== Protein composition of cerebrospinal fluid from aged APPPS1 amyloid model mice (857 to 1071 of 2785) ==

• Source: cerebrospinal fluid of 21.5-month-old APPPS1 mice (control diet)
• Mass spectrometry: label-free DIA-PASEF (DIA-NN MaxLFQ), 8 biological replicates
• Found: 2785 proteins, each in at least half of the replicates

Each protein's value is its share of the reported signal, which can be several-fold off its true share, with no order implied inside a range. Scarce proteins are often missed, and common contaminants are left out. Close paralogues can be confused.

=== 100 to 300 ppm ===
• Ap2m1
• Arpc3
• Atp1b2
• Cacna2d2
• Cav1
• Cbln3
• Copb2
• Csf1
• Dctn2
• Ddb1
• Efnb2
• Eif4a1
• Exoc5
• Fgfr2
• Gpd1l
• Hgfac
• Hnmt
• Icoslg
• Idh2
• Igkv19-93
• Igkv6-14
• Kcne5
• Lama2
• Lap3
• Man1c1
• Mtap
• Mylk
• Nampt
• Ncl
• Nherf1
• Nid2
• Nqo1
• Nqo2
• Pdxp
• Pea15
• Ppp2cb/Ppp2ca
• Psma3
• Psmb7
• Rabgef1
• Rpl17
• Rps7
• Rtn4r
• Serpinb9
• Siglech
• Skp1
• Snx6
• Spock1
• Srcin1
• St13
• Ttc38

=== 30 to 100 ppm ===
• A1bg
• Aco1
• Adamts4
• Adamtsl4
• Add3
• Adgrb1
• Adgrb2
• Adk
• Adss2
• Anp32a
• Aox3
• Art3
• Atp5f1b
• Avp
• Axl
• Bpnt2
• Cachd1
• Cacna2d3
• Calu
• Cap1
• Capn2
• Cbln4
• Cbr3
• Ccl19
• Ccl6
• Cct3
• Cd248
• Cd59a
• Cdh4
• Cfhr1
• Cfl2
• Coro1b
• Creg1
• Crip1
• Ctse
• Dbnl
• Des
• Dhdh
• Dlst
• Dync1h1
• Eef1b
• Efhd2
• Endod1
• F9
• Frrs1l
• G6pdx
• Galnt1
• Gfus
• Gkn3
• Gmds
• Gnb1/Gnb2
• Gnpda1
• Got2
• Gpnmb
• Gps1
• Gria4
• Gstm4
• Gusb
• Hagh
• Hars1
• Hdgf
• Hdhd2
• Ide
• Ifit3
• Ighv14-2
• Igkv12-41
• Igkv2-137
• Inafm2
• Iqgap1
• Kif5b
• Klk8
• Kpnb1
• Lama4
• Lancl1
• Lman1
• Luzp2
• Mag
• Man2a2
• Map1b
• Mapk3
• Mgat5
• Mlec
• Mrc1
• Mst1
• Mt2
• Mthfd1
• Naga
• Nagk
• Naglu
• Ndrg4
• Niban2
• Nptx2
• Nrp1
• Nsf
• Ntng1
• Ntrk2
• Nudc
• Nudt4
• Nxph1
• Pabpc1
• Pcp4
• Pdcd6ip
• Pdia4
• Pdia6
• Pfkm
• Pgm2
• Ppa1
• Ppp1r1a
• Ppp3ca
• Ppp5c
• Proc
• Psma2
• Psmb10
• Ptgr1
• Ptgr2
• Ptk7
• Ptpa
• Ptprf
• Qprt
• Rab7a
• Ranbp1
• Rbbp9
• Renbp
• Rida
• Robo1
• Rpl28
• Rpl30
• Rpl34
• Rpl35a
• Rpl5
• Rpl6
• Rplp0
• Rplp2
• Rps13
• Rps19
• Rps20
• Rtn4rl2
• Samhd1
• Scrn1
• Sema4b
• Septin9
• Smpd1
• Smpdl3a
• Sncg
• Snd1
• Snx5
• Sorcs1
• Sorl1
• Spink1
• Stat1
• Tagln
• Tbcb
• Tfpi
• Timp1
• Tjp1
• Tpp1
• Txnl1
• Ugp2
• Vasn
• Vip
• Vps29
• Vwa5a
• Wars1
• Wbp2
• Yars1